Homo sapiens LCTL (Lactase-like protein)

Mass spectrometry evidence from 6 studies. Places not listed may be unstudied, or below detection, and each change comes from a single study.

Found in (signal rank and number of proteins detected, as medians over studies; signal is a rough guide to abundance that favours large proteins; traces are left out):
lens | no. 96 of 880 (2 studies, 89 to 100)
vitreous humor | no. 370 of 540 (1 study)

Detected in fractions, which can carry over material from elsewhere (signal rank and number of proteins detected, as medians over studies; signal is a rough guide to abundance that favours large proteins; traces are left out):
lens, urea-insoluble fraction | no. 9 of 400 (1 study)

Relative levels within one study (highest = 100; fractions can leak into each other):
K562 cells 100, MOLM-16 cells 64, NOMO-1 cells 49

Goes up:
human NCI-H1944 lung adenocarcinoma cells | IFN-γ (48 h) vs no IFN-γ, both with negative control siRNA | 1.3-fold (n=3)